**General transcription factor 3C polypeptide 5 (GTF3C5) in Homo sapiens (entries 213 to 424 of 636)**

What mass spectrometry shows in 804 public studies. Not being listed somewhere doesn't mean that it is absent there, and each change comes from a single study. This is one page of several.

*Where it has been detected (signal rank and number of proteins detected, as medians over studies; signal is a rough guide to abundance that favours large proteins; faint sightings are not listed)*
- diffuse intrinsic pontine glioma cells  rank 1900 of 3800 (1 study)
- SNU-423 cells  rank 2500 of 6600 (1 study)
- IGROV1 cells  rank 2300 of 5200 (1 study)
- OVCAR-3 cells  rank 2900 of 8700 (2 studies, 2800 to 3000)
- hTERT RPE-1 cells  rank 2800 of 7800 (2 studies, 1700 to 3800)
- colon organoids  rank 2700 of 7500 (1 study)
- SK-N-BE(2)-C cells  rank 2200 of 4700 (1 study)
- MDA-MB-468 cells  rank 2600 of 6700 (3 studies, 2300 to 2800)
- A549 cells (Homo sapiens with Influenza B virus)  rank 2300 of 5300 (1 study)
- UPMD2 cells  rank 1800 of 3200 (1 study)
- leukemic stem/progenitor cells  rank 2800 of 7800 (1 study)
- Ewing sarcoma xenograft tumors (Homo sapiens with Mus musculus)  rank 2400 of 5600 (1 study)
- gastric cancer cell lines  rank 2800 of 7500 (1 study)
- blastocyst  rank 2400 of 5800 (1 study)
- SD-1 cells  rank 2400 of 5700 (1 study)
- osteosarcoma cells  rank 2700 of 7100 (1 study)
- proximal tubular epithelial cells  rank 2600 of 6400 (1 study)
- U-87 MG cells  rank 2900 of 7900 (2 studies, 2300 to 3400)
- LX-2 cells  rank 2800 of 7300 (2 studies, 2500 to 3000)
- cortical organoids  rank 2300 of 4900 (4 studies, 2100 to 2900)
- H460 cells  rank 2200 of 4800 (2 studies, 2000 to 2400)
- ES-2 cells  rank 2200 of 4800 (1 study)
- cerebral organoids  rank 2700 of 6800 (5 studies, 1800 to 3300)
- NCI-H660 cells  rank 3200 of 9500 (1 study)
- KM12L4a cells  rank 2400 of 5600 (1 study)
- HCT116 cells  rank 2500 of 6000 (24 studies, middle half 2200 to 3000)
- T cells  rank 2200 of 4800 (4 studies, 1600 to 3500)
- brain endothelial cells  rank 3000 of 8500 (1 study)
- neuroblastoma cells  rank 2000 of 3800 (1 study)
- iPSC-derived myoblasts  rank 2500 of 5700 (1 study)
- mobilized peripheral blood CD34+ cells  rank 3000 of 8300 (1 study)
- SKM-1 cells  rank 2500 of 6000 (1 study)
- VCaP cells  rank 2600 of 6300 (2 studies, 2300 to 2900)
- HK-2 cells (Homo sapiens with Severe acute respiratory syndrome coronavirus 2)  rank 2200 of 4300 (1 study)
- U937 cells  rank 2500 of 5800 (5 studies, 1300 to 2800)
- PL-21 cells  rank 2500 of 5700 (1 study)
- trophoblast stem cells  rank 2400 of 5200 (2 studies, 2100 to 2700)
- SF188 cells  rank 1700 of 2800 (1 study)
- OV81.2 cells  rank 2800 of 7200 (1 study)
- patient-derived tumoroids  rank 2700 of 6600 (1 study)
- lung  rank 3300 of 9800 (2 studies, 2300 to 4300)
- OE33 cells  rank 2500 of 5500 (1 study)
- HepG2 cells  rank 2700 of 6700 (17 studies, middle half 2000 to 2900)
- neurons  rank 2500 of 5800 (1 study)
- double-positive cells  rank 2500 of 5800 (1 study)
- SCaBER cells  rank 2500 of 5400 (1 study)
- HMy2.C1R cells  rank 3000 of 7700 (1 study)
- MDA-MB-231 cells  rank 2700 of 6400 (14 studies, middle half 2300 to 3800)
- WM239A cells  rank 2900 of 7200 (1 study)
- NCH82 cells  rank 1700 of 2600 (1 study)
- iPSC-derived cardiomyocyte differentiation culture  rank 2200 of 4400 (1 study)
- giant cell tumor of bone cells  rank 2800 of 7000 (1 study)
- iPSC-derived endothelial cells  rank 2800 of 6700 (1 study)
- U251 cells  rank 2800 of 6600 (2 studies, 2600 to 3000)
- MV4-11 cells  rank 2700 of 6300 (6 studies, 1800 to 3200)
- MOLM-13 cells  rank 2600 of 5800 (3 studies, 2300 to 3400)
- BT-549 cells  rank 2900 of 7000 (3 studies, 1400 to 3100)
- metastatic pancreatic ductal adenocarcinoma tumor  rank 2900 of 7000 (1 study)
- PNT1A cells  rank 2500 of 5300 (1 study)
- AGS cells  rank 2700 of 6400 (2 studies, 2000 to 3500)
- glioblastoma cells  rank 2800 of 6800 (4 studies, 2200 to 5900)
- SK-MEL-239 cells  rank 2400 of 4700 (1 study)
- Caki-2 cells  rank 2000 of 3300 (1 study)
- melanoma  rank 3000 of 7400 (2 studies, 2300 to 3600)
- Purkinje cells  rank 2000 of 3400 (1 study)
- MO3.13 cells  rank 1900 of 3200 (1 study)
- MNT-1 cells  rank 2600 of 5800 (2 studies, 2100 to 3200)
- frontal lobe  rank 1900 of 2900 (1 study)
- HPNE cells  rank 2400 of 4900 (1 study)
- BJ-5ta cells  rank 2800 of 6400 (1 study)
- anterior lens capsule  rank 2600 of 5500 (1 study)
- fibroblasts (Homo sapiens with human cytomegalovirus)  rank 2800 of 6600 (1 study)
- pluripotent stem cell-derived neurons  rank 2200 of 4100 (1 study)
- OCI-AML5 cells  rank 2700 of 5900 (1 study)
- neural stem cell spheroids  rank 1800 of 2600 (1 study)
- CD34+ hematopoietic stem/progenitor cells  rank 2900 of 7000 (1 study)
- HPAF-II cells  rank 2500 of 4900 (1 study)
- DU145 cells  rank 2800 of 6200 (2 studies, 2600 to 2900)
- LS174T cells  rank 2700 of 6000 (1 study)
- AML blasts  rank 2700 of 5800 (2 studies, 2600 to 2800)
- pleura  rank 2600 of 5500 (1 study)
- KCNR cells  rank 3300 of 8700 (1 study)
- kidney  rank 2800 of 6400 (1 study)
- iPSC-derived cardiomyocytes  rank 2800 of 6200 (5 studies, 1500 to 3800)
- Caco-2 cells (Homo sapiens with Severe acute respiratory syndrome coronavirus 2)  rank 2500 of 5100 (4 studies, 2200 to 3100)
- MCF7 and T47D cells  rank 3000 of 7400 (1 study)
- HUVEC  rank 3300 of 8500 (3 studies, 2800 to 4300)
- mesenchymal stem cells  rank 3000 of 7200 (2 studies, 2700 to 3300)
- Ishikawa cells  rank 2600 of 5400 (2 studies, 2500 to 2700)
- H1975 cells  rank 1900 of 3000 (1 study)
- JHOC-5 cells  rank 2900 of 6900 (2 studies, 2600 to 3300)
- renal proximal tubular epithelial cells (Homo sapiens with BK polyomavirus)  rank 3100 of 7500 (1 study)
- BLM cells  rank 3100 of 7700 (1 study)
- KMS-34 cells  rank 2400 of 4700 (1 study)
- CCRF-CEM cells  rank 2200 of 3600 (1 study)
- SUM159PT cells  rank 2700 of 5600 (5 studies, 2200 to 2900)
- kidney organoids  rank 2100 of 3500 (1 study)
- soleus muscle  rank 2500 of 4700 (2 studies)
- pelvis  rank 2700 of 5400 (1 study)
- kidney endothelial cells  rank 3300 of 8500 (1 study)
- OKF6/TERT1 cells  rank 2300 of 4100 (1 study)
- A549-ACE2 cells (Homo sapiens with Severe acute respiratory syndrome-related coronavirus)  rank 2700 of 5700 (1 study)
- skull  rank 2600 of 5100 (1 study)
- fibroblasts (Homo sapiens with Murine respirovirus)  rank 3100 of 7300 (1 study)
- LM2 cells  rank 3100 of 7400 (1 study)
- HSC-6 cells  rank 2100 of 3200 (1 study)
- A1847 cells  rank 2400 of 4400 (1 study)
- aortic endothelial cells  rank 3400 of 8600 (1 study)
- renal proximal tubular epithelial cells  rank 3200 of 7500 (1 study)
- UPMM3 cells  rank 2100 of 3200 (1 study)
- ECRF24 cells  rank 2100 of 3300 (1 study)
- NIH:OVCAR-3 cells  rank 2600 of 4900 (1 study)
- Panc-1 cells  rank 3000 of 6600 (5 studies, 2800 to 4300)
- A549-ACE2 cells (Homo sapiens with Severe acute respiratory syndrome coronavirus 2)  rank 2800 of 5700 (3 studies, 2300 to 3300)
- MCF10A cells  rank 3100 of 7200 (5 studies, 2600 to 3800)
- pancreatic cancer cells  rank 2900 of 6300 (3 studies, 1000 to 3000)
- TT cells  rank 3300 of 8100 (1 study)
- LM3 cells  rank 2700 of 5300 (1 study)
- A549-hACE2 cells (Homo sapiens with Severe acute respiratory syndrome coronavirus 2)  rank 3000 of 6700 (1 study)
- A549-ACE2 cells  rank 2800 of 5700 (3 studies, 2300 to 3200)
- SCC-25 cells  rank 2100 of 3300 (1 study)
- urothelial cells (Homo sapiens with BK polyomavirus)  rank 3200 of 7500 (1 study)
- HT-1080 cells  rank 2600 of 5000 (5 studies, 2300 to 3000)
- lung adenocarcinoma cells  rank 3100 of 7100 (2 studies, 1400 to 4800)
- lung endothelial cells  rank 3400 of 8500 (1 study)
- A549-hACE2 cells  rank 3100 of 6700 (1 study)
- AC16 cells  rank 3000 of 6500 (2 studies, 2300 to 3700)
- SK-OV-3 cells  rank 2600 of 4800 (3 studies, 2300 to 3000)
- CD8+ T cells  rank 2000 of 2900 (1 study)
- IMR-90 cells  rank 3200 of 7500 (1 study)
- COR-L24 cells  rank 3400 of 8500 (1 study)
- brainstem organoids  rank 2000 of 3000 (1 study)
- urothelial cells  rank 3200 of 7500 (1 study)
- PC-3 cells  rank 3200 of 7200 (6 studies, 1400 to 3800)
- keratinocytes  rank 2400 of 4200 (1 study)
- T47D cells  rank 2800 of 5700 (4 studies, 1500 to 3200)
- organotypic epidermis  rank 3100 of 6700 (1 study)
- bladder cancer cell lines  rank 2600 of 4900 (1 study)
- AML cells  rank 2800 of 5400 (2 studies, 2200 to 3400)
- HFFF-TERT fibroblasts  rank 3200 of 6900 (2 studies, 2800 to 3600)
- vertebra  rank 2900 of 5700 (1 study)
- THP-1 macrophages (Homo sapiens with Vaccinia virus)  rank 3300 of 7200 (1 study)
- A549 cells (Homo sapiens with Severe acute respiratory syndrome coronavirus 2)  rank 3000 of 6000 (2 studies, 2800 to 3200)
- H441 cells  rank 3400 of 7700 (2 studies, 3100 to 3700)
- Expi293F cells  rank 2300 of 3400 (1 study)
- skin  rank 2700 of 4700 (1 study)
- iPSC-derived astrocytes  rank 3200 of 6900 (3 studies, 2000 to 4100)
- urothelial tumoroids  rank 2400 of 3800 (1 study)
- differentiated neurons  rank 2200 of 3200 (1 study)
- neuroepithelial stem cells  rank 2200 of 3200 (1 study)
- liver  rank 3200 of 6600 (2 studies, 2700 to 3700)
- EA.hy926 cells  rank 3500 of 7900 (2 studies, 3400 to 3500)
- Capan-2 cells  rank 2700 of 4900 (1 study)
- MDA-MB-231-LM2 cells  rank 2900 of 5600 (1 study)
- ERα-CALUX cells  rank 2700 of 4700 (1 study)
- HepAD38 cells  rank 2600 of 4400 (1 study)
- ME-1 cells  rank 3000 of 5800 (1 study)
- P12-ICHIKAWA cells  rank 2300 of 3300 (1 study)
- AMO-1 cells  rank 2900 of 5300 (1 study)
- H4 cells  rank 2800 of 5100 (1 study)
- HFFF-TERT fibroblasts (Homo sapiens with Vaccinia virus)  rank 3300 of 6900 (2 studies, 3000 to 3600)
- midbrain organoids  rank 3100 of 6300 (1 study)
- liver endothelial cells  rank 3700 of 8400 (1 study)
- vertebra bone marrow  rank 2900 of 5400 (1 study)
- iPSC-derived microglia  rank 3300 of 6700 (2 studies, 3100 to 3400)
- peripheral blood leukemia cells  rank 3000 of 5600 (3 studies, 2700 to 3400)
- GAMG cells  rank 3300 of 7000 (2 studies, 2900 to 3800)
- ovarian tumor  rank 3400 of 7300 (3 studies, 2400 to 3400)
- dermal microvascular endothelial cells  rank 3300 of 6700 (2 studies, 2700 to 3900)
- KARPAS-45 cells  rank 2300 of 3400 (1 study)
- CD4+CCR6+ T cells  rank 2900 of 5000 (1 study)
- cultured cancer cells  rank 3700 of 8300 (1 study)
- RCC4 cells  rank 3200 of 6300 (1 study)
- craniopharyngioma  rank 2400 of 3600 (1 study)
- brain microvascular endothelial cells  rank 3000 of 5300 (3 studies, 2800 to 3600)
- activated CD4+ T cells  rank 2400 of 3400 (1 study)
- endothelial colony forming cells  rank 3700 of 8300 (1 study)
- iPSC-derived macrophages  rank 3500 of 7200 (2 studies, 2900 to 4000)
- HCC1937 cells  rank 2600 of 4100 (1 study)
- breast  rank 3100 of 5900 (1 study)
- SK-N-SH cells (Homo sapiens with Severe acute respiratory syndrome coronavirus 2)  rank 2800 of 4600 (1 study)
- AsPC-1 cells  rank 3000 of 5300 (2 studies, 2100 to 3900)
- cardiac endothelial cells  rank 3800 of 8400 (1 study)
- SK-MEL-2 cells  rank 3300 of 6600 (1 study)
- bone marrow mesenchymal stem cells  rank 3500 of 7100 (1 study)
- MUTZ-3 cells  rank 2700 of 4200 (1 study)
- DKFZ-BT66 cells  rank 3100 of 5700 (1 study)
- SCC13 cells  rank 2700 of 4400 (1 study)
- skin fibroblasts  rank 3100 of 5700 (3 studies, 2600 to 5600)
- iPSC-derived cardioids  rank 2800 of 4600 (1 study)
- skin organoid epidermis  rank 3500 of 7100 (1 study)
- brain  rank 3300 of 6300 (1 study)
- limbal epithelial stem cells  rank 2700 of 4100 (1 study)
- THP-1 macrophages  rank 3100 of 5500 (5 studies, 2500 to 3600)
- 1BR3-hTERT cells  rank 3600 of 7400 (1 study)
- colorectal cancer organoids  rank 3300 of 6300 (2 studies, 2900 to 3800)
- blood outgrowth endothelial cells  rank 3800 of 8300 (1 study)
- dermal fibroblasts  rank 3200 of 5900 (3 studies, 3000 to 3900)
- OVCAR-8 cells  rank 3400 of 6300 (2 studies, 3000 to 3700)
- CD34+ bone marrow cells  rank 2700 of 4100 (1 study)
- RPTEC/TERT1 cells  rank 2700 of 4000 (1 study)
- foreskin fibroblasts  rank 3600 of 7200 (1 study)
- stem cell-derived islets  rank 2900 of 4700 (1 study)
- CD4+ CAR-T cells  rank 3100 of 5100 (1 study)
- oral squamous cell carcinoma  rank 2900 of 4600 (1 study)
- low-grade serous ovarian carcinoma cell lines  rank 3200 of 5500 (1 study)
- RPE-1 cells  rank 2900 of 4600 (1 study)
- HCT-15 cells  rank 3300 of 5900 (2 studies, 2600 to 4000)
- astrocytes (Homo sapiens with Human immunodeficiency virus 1 with Severe acute respiratory syndrome coronavirus 2)  rank 3200 of 5600 (1 study)
- HPAC cells  rank 3400 of 6100 (1 study)
- astrocytes (Homo sapiens with Severe acute respiratory syndrome coronavirus 2)  rank 3200 of 5600 (1 study)
- BeWo b30 cells  rank 2800 of 4000 (1 study)